# Mus musculus Dipeptidase 1 (Dpep1) [P31428]

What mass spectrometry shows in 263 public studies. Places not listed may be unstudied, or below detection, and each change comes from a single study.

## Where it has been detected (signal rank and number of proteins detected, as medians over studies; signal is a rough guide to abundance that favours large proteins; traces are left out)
superior mesenteric artery	rank 61 of 2400 (1 study)
back skin dermis	rank 89 of 1900 (1 study)
gonadal white adipose tissue	rank 120 of 1000 (1 study)
feces	rank 110 of 560 (2 studies, 26 to 190)
feces (microbial community with Mus musculus)	rank 110 of 500 (4 studies, 47 to 160)
ear dermis	rank 230 of 2000 (1 study)
subcutaneous white adipose tissue	rank 410 of 6100 (3 studies, 310 to 550)
pericytes	rank 370 of 5000 (1 study)
ileum	rank 410 of 6100 (1 study)
lung	rank 420 of 5000 (22 studies, middle half 300 to 760)
thoracic aorta	rank 540 of 7900 (1 study)
small intestine epithelium	rank 400 of 4200 (2 studies, 150 to 660)
kidney	rank 440 of 4800 (28 studies, middle half 300 to 670)
intestinal villus	rank 220 of 1000 (1 study)
cecal contents (microbial community with Mus musculus)	rank 300 of 1800 (1 study)
aorta	rank 390 of 2800 (6 studies, 180 to 720)
jejunum	rank 510 of 4500 (4 studies, 330 to 2000)
feces (Mus musculus with microbial community)	rank 100 of 170 (1 study)
subcutaneous adipose tissue	rank 640 of 6200 (2 studies, 540 to 730)
kidney tubules	rank 680 of 6100 (2 studies, 610 to 740)
visceral adipose tissue	rank 720 of 6300 (2 studies, 690 to 750)
small mesenteric artery	rank 320 of 1100 (1 study)
gonadal adipose tissue	rank 780 of 6400 (1 study)
peripheral nerve	rank 560 of 2900 (1 study)
cecal submucosal edema	rank 470 of 2100 (1 study)
lymph node fibroblastic reticular cells	rank 560 of 2800 (1 study)
aortic root	rank 530 of 2400 (1 study)
kidney cortex	rank 450 of 1700 (2 studies, 240 to 660)
adipose tissue	rank 890 of 6500 (1 study)
proximal colon	rank 900 of 5900 (1 study)
renal proximal tubule cells	rank 600 of 2000 (1 study)
intestine	rank 1000 of 6000 (4 studies, 290 to 2600)
pancreas	rank 1200 of 7400 (2 studies, 1100 to 1300)
colon epithelial cells	rank 1100 of 5800 (4 studies, 800 to 1700)
ovary	rank 1200 of 6900 (2 studies, 780 to 1600)
epididymal white adipose tissue	rank 1100 of 5500 (4 studies, 300 to 1900)
cornea (Mus musculus with Homo sapiens)	rank 440 of 830 (1 study)
3T3-L1 adipocytes	rank 860 of 3000 (1 study)
lung neutrophils	rank 980 of 3800 (1 study)
distal colon	rank 1200 of 6000 (1 study)
cornea	rank 510 of 1000 (2 studies, 430 to 580)
urine	rank 580 of 1300 (2 studies, 370 to 790)
kidney (Mus musculus with Mouse kidney parvovirus)	rank 740 of 2100 (1 study)
heart infarct border zone	rank 880 of 2900 (1 study)
bone marrow	rank 1500 of 7600 (2 studies, 1400 to 1600)
right atrium	rank 1300 of 5500 (2 studies, 1000 to 1600)
brown adipose tissue	rank 1200 of 4600 (9 studies, middle half 1100 to 1700)
right ventricle	rank 1300 of 4900 (3 studies, 660 to 2000)
intestinal smooth muscle	rank 560 of 960 (1 study)
blood serum	rank 570 of 950 (2 studies, 550 to 590)
heart	rank 1200 of 3900 (27 studies, middle half 990 to 1400)
glomerulus	rank 1200 of 4200 (3 studies, 260 to 1600)
colon epithelium (Mus musculus with Citrobacter rodentium)	rank 1500 of 6300 (1 study)
blood plasma	rank 620 of 1100 (3 studies, 560 to 650)
gonadal white adipocytes	rank 1700 of 7600 (1 study)
sciatic nerve	rank 1600 of 6400 (5 studies, 600 to 2200)
abscess interface (Mus musculus with Staphylococcus aureus)	rank 930 of 2200 (1 study)
intestinal epithelial cells	rank 1700 of 7300 (1 study)
lung tumor	rank 1400 of 5000 (2 studies, 570 to 2200)
ileum (Mus musculus with Schistosoma mansoni)	rank 660 of 1100 (1 study)
small intestine	rank 1600 of 6000 (2 studies, 1100 to 2000)
paw skin	rank 1800 of 6900 (2 studies, 1500 to 2000)
left ventricle	rank 1500 of 4800 (5 studies, 760 to 2200)
lacrimal gland	rank 860 of 1500 (1 study)
forearm bone	rank 1800 of 6400 (1 study)
testis	rank 1600 of 5200 (9 studies, middle half 1200 to 2400)
aortic arch	rank 1000 of 1900 (2 studies, 650 to 1400)
heart left ventricle	rank 1300 of 3200 (6 studies, 730 to 2100)
femur	rank 1800 of 6200 (1 study)
sublingual gland	rank 1500 of 3900 (1 study)
muscle	rank 1400 of 3500 (1 study)
submandibular gland	rank 1500 of 3900 (1 study)
soleus muscle	rank 1600 of 4500 (6 studies, 670 to 2400)
trachea	rank 880 of 1300 (1 study)
tendon	rank 1500 of 3600 (1 study)
tibialis anterior muscle	rank 1100 of 2000 (3 studies, 650 to 2000)
rectus femoris muscle	rank 1300 of 2700 (1 study)
left atrium	rank 1900 of 5300 (2 studies, 1400 to 2400)
prostate	rank 1500 of 3100 (2 studies, 1400 to 1600)
gastrocnemius muscle	rank 1600 of 3400 (4 studies, 470 to 2000)
skeletal muscle	rank 1600 of 3700 (10 studies, middle half 1400 to 2100)
pulmonary artery smooth muscle cells	rank 1300 of 2200 (1 study)
kidney abscess (Mus musculus with Staphylococcus aureus)	rank 1300 of 2100 (1 study)
skin	rank 1400 of 2600 (4 studies, 1100 to 1500)
colon	rank 1800 of 3700 (10 studies, middle half 1400 to 1900)
alveolar type 2 cells	rank 1800 of 3700 (1 study)
glomeruli	rank 3000 of 9700 (1 study)
quadriceps muscle	rank 2000 of 4200 (2 studies)
forepaw	rank 1800 of 3500 (1 study)
cecum	rank 2000 of 4200 (1 study)
large intestine	rank 2700 of 7300 (1 study)
calvaria	rank 2200 of 4600 (1 study)
dorsal root ganglion	rank 2900 of 7900 (3 studies, 2000 to 3200)
back skin	rank 2100 of 3600 (1 study)
diaphragm	rank 2800 of 6100 (1 study)
liver-recruited macrophages	rank 2500 of 4600 (1 study)
pelvis	rank 2900 of 6100 (1 study)
round spermatids	rank 2700 of 5200 (1 study)
sperm	rank 2500 of 4600 (2 studies, 1800 to 3200)
stomach	rank 3300 of 7700 (3 studies, 2400 to 3600)
mammary xenograft tumor (Homo sapiens with Mus musculus)	rank 3600 of 8100 (1 study)
liver	rank 3400 of 6500 (22 studies, middle half 2900 to 4100)
thymus	rank 4100 of 7900 (2 studies, 3200 to 5000)
cardiomyocytes	rank 3600 of 5500 (1 study)
spleen	rank 4300 of 7500 (3 studies, 3600 to 4600)
kidney glomerulus	rank 5200 of 8800 (1 study)
bone marrow-derived macrophages	rank 5100 of 7800 (1 study)

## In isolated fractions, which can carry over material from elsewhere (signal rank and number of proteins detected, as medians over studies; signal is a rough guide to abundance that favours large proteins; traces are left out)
lung, extracellular vesicles	rank 37 of 2600 (1 study)
adipocytes, extracellular vesicles	rank 56 of 1800 (1 study)
lung, nuclear extract	rank 130 of 7400 (1 study)
kidney, nuclear extract	rank 180 of 7200 (1 study)
lung, insoluble fraction	rank 130 of 2000 (1 study)
kidney, integral membranes	rank 150 of 1700 (1 study)
testis, extracellular vesicles	rank 88 of 500 (1 study)
kidney, extracted fraction	rank 200 of 2300 (1 study)
prostate dorsolateral lobe, extracellular matrix	rank 150 of 1200 (1 study)
lung, integral membranes	rank 220 of 2200 (1 study)
intestine, integral membranes	rank 240 of 1900 (1 study)
feces, extracellular proteins (Mus musculus with microbial community)	rank 110 of 370 (1 study)
heart, integral membranes	rank 210 of 1100 (1 study)
skeletal muscle, integral membranes	rank 220 of 1100 (1 study)
urinary bladder, integral membranes	rank 310 of 1800 (1 study)
heart, membranes	rank 450 of 3800 (2 studies, 160 to 740)
lung, soluble fraction	rank 320 of 1900 (1 study)
dental epithelium, nucleus	rank 440 of 2000 (1 study)
heart, mitochondria	rank 550 of 2500 (2 studies, 480 to 620)
brown adipocytes, mitochondria	rank 950 of 3200 (1 study)
gonadal white adipocytes, culture medium	rank 1400 of 6900 (1 study)

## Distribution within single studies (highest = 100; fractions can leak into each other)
right atrium 100, left atrium 48, right ventricle 26, left ventricle 21
kidney 100, brain 12, liver 9
intestinal villus 100, intestinal smooth muscle 34, intestinal crypt (Paneth cell-enriched) 19
kidney 100, lung 56
kidney 100, liver 23, brain 19
kidney 100, lung 94, subcutaneous white adipose tissue 62, gonadal adipose tissue 39, down to spleen 4
sciatic nerve 100, paw skin 43, dorsal root ganglion 19

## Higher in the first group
high-fat diet vs normal chow diet — interscapular brown adipose tissue of mice — 1.8x (n=4)
germ-free vs conventional microbiota — cecum of adult female C57BL/6J mice — 5x (n=7)
DSS-induced colitis vs healthy control — colon of adult C57BL/6 mice — 1.5x (n=2)
DSS colitis day 10 vs healthy — decellularized extracellular matrix of colon from mice — 2.3x (n=5)
DSS colitis day 38 vs healthy — decellularized extracellular matrix of colon from mice — 2.3x (n=5)
heterozygous Chchd10 mutant knock-in vs wild type — heart tissue of mice — 2x (n=4)
cardiac-specific Cox10 knockout vs wild type — heart of young mice — 1.5x (n=5)
Taz knockout vs wild type, both on regular chow — heart of mice fed regular chow or nicotinamide riboside chow — 1.6x (n=6)
Rbm20 R636Q knock-in vs wild type — NP-40 soluble fraction of left ventricles of 14-17 week old mice — 1.5x (n=6)
differentiated enterocyte-like state (Wnt inhibition with IWP-2) vs crypt-like state (Wnt stimulation with CHIR99021) — mini-gut organoids grown from mouse Lgr5+ intestinal stem cells in Matrigel — quantified only in differentiated (n=3)
differentiated (Wnt inhibition, IWP-2) vs crypt-like (Wnt stimulation, CHIR99021) — mini-gut organoids grown in Matrigel from mouse Lgr5+ intestinal stem cells — quantified only in Differentiated (n=3)
4 weeks vs 1 week of age — kidney of C57BL/6J mice — 3.7x (n=10)
CCl4 vs olive oil control — liver of male C57BL/6 mice — 1.4x (n=3)
hepatocyte Tsc1 knockout with RagA GTP vs wild type — livers of adult female mice after 24 h fasting — 1.6x (n=4)
treadmill exercise training vs sedentary, both on a high-fat diet — liver of mice — 2x (n=8)
day 21 vs day 7 of osteogenic differentiation — matrix vesicles isolated from extracellular matrix of MC3T3-E1 mouse osteoblast cultures — 2.7x (n=3)
ERK inhibitor (24 h) vs DMSO — primary myoblasts isolated from mouse gastrocnemius muscle and expanded in culture — 5.5x (n=3)
human aromatase overexpression (AROM+) vs wild type — testis of 11-month-old male mice — 3.5x (n=3)

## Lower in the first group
Lactobacillus reuteri lysate vs untreated, day 2 of differentiation — 3T3-L1 adipocytes differentiated in culture — 1.8x (n=4)
obese vs lean mice, ultracentrifugation-isolated AdEVs — adipocyte-derived extracellular vesicles from epididymal white adipose tissue of male C57BL/6J mice, isolated by ultracentrifugation — 1.7x (n=4)
high-fat diet vs normal chow diet — aorta arch of adult male Ldlr-/- mice — 1.6x (n=5)
angiotensin II infusion vs saline — aorta segments of adult male Apoe-/- mice — 1.8x (n=48)
angiotensin II infusion vs saline — aorta segments of adult male Ldlr-/- mice — 1.8x (n=48)
high-fat diet vs regular chow diet, 6 months — aorta of Ldlr-deficient mice — 3.2x (n=4)
Citrobacter rodentium infection (14 days) vs uninfected, in Dhps floxed mice — isolated colonic epithelial cells of mice — 1.9x (n=4)
wild-type C. rodentium-attached cells (6 dpi) vs uninfected — EpCAM+ colonic epithelial cells sorted from distal colon of C57BL/6 mice — 1.7x (n=3)
CRM12 C. rodentium-attached cells (6 dpi) vs uninfected — EpCAM+ colonic epithelial cells sorted from distal colon of C57BL/6 mice — 1.5x (n=3)
treated vs untreated — distal colon of mice — 1.9x (n=8)
4 weeks high-fat diet then 4 weeks chow vs 8 weeks regular chow — epididymal visceral white adipose tissue of mice — 2.7x (n=5)
medium from Atg7 knockout adipocytes vs medium from wild type adipocytes, both on high-fat diet — medium conditioned for 24 h by gonadal white adipose tissue adipocytes from high-fat-diet-fed mice — 2.2x (n=4)
unilateral ureteral obstruction vs sham operation — kidney of adult mice — 1.7x (n=5)
high-fat diet vs normal chow diet — liver of mice — 1.6x (n=8)
bleomycin-induced fibrosis at day 28 vs healthy day 0 — lung tissue of mice — 1.8x (n=4)
bleomycin vs saline, in Vcan heterozygous mice — lung tissue of mice — 2.3x (n=3)
bleomycin (21 days) vs PBS, in wild type — lung of adult C57BL/6J mice — 1.7x (n=3)
24 h 2D culture of primary hepatocytes vs whole liver — primary hepatocytes isolated from liver of adult male C57BL/6NTac mice and 2D-cultured vs liver of adult male C57BL/6NTac mice — quantified only in Liver (n=8)
imiquimod with vehicle gel vs vehicle gel only — back skin of adult mice — 1.6x (n=6)
zygotene vs leptotene spermatocytes — sorted male germ cells from mouse testis — 2.3x (n=3)

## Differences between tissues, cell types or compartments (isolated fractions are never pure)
brain capillary fraction vs whole brain lysate — Mus musculus — quantified only in brain capillaries (n=4)
distal vs proximal colon epithelium — Mus musculus — 2.2x lower (n=4)
dorsal spinal cord vs dorsal root ganglia — Mus musculus — quantified only in DRG (n=6)
crypt region (Paneth cell-enriched) vs villi — laser-capture microdissected regions of mouse small intestine — 5.3x lower (n=3)
villi vs crypts, both pair-fed — Mus musculus — 6.8x higher (n=7)
kidney vs brain — Mus musculus — 8.4x higher (n=2)
kidney vs brain — Mus musculus — 5.3x higher (n=2)
kidney vs liver, ZT4 — Mus musculus nuclear extract — 130x higher (n=3)
kidney vs liver, ZT10 — Mus musculus nuclear extract — 77x higher (n=3)
left atrium vs left ventricle — heart tissue of mice — 2.3x higher (n=3)
Lgr5-high cells vs Lgr5-low cells — Mus musculus — 3.5x lower (n=12)
lung vs kidney — Mus musculus — 2x lower (n=3)
lung vs liver, ZT10 — Mus musculus nuclear extract — 240x higher (n=3)
right atrium vs right ventricle — heart tissue of mice — 3.4x higher (n=3)
epithelial cell-enriched fraction vs whole jejunum tissue — Mus musculus — 2.5x higher (n=9)
tendon vs central muscle — soleus muscle of mice, dissected into parts — 3.6x higher (n=4)
tendon vs muscle-tendon junction — soleus muscle of mice, dissected into parts — 2.9x higher (n=4)